== PA1790, tRNA-(Ms[2]io[6]A)-hydroxylase, Pseudomonas aeruginosa [Q9I2V2] ==

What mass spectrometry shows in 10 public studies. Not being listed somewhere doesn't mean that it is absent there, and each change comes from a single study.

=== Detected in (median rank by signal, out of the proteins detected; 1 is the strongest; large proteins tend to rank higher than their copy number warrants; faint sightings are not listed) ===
* cultured cells (Pseudomonas aeruginosa with Pseudomonas phage WCHPA-P1) | #700 of 3400 (1 study)
* cultured cells (Pseudomonas aeruginosa with Pseudomonas phage phiKZ) | #1500 of 3000 (2 studies, 1200 to 1700)
* cultured cells | #1700 of 3100 (6 studies, 1400 to 2800)

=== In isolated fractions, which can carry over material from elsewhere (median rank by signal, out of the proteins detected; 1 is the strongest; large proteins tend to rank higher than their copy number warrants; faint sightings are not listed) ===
* cultured cells, extracellular vesicles | #540 of 1800 (1 study)

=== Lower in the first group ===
* Pseudomonas aeruginosa cultured in LB medium to early stationary phase; oxaborole-resistant mutant 5 vs wild type: 2.1x (n=4)
* Pseudomonas aeruginosa cultured in LB medium to early stationary phase; oxaborole-resistant mutant 7 vs wild type: 1.6x (n=4)
* Pseudomonas aeruginosa cultured in LB medium to early stationary phase; oxaborole-resistant mutant 10 vs wild type: 1.8x (n=4)
* Pseudomonas aeruginosa cultured in LB medium to early stationary phase; oxaborole-resistant mutant 11 vs wild type: 1.8x (n=4)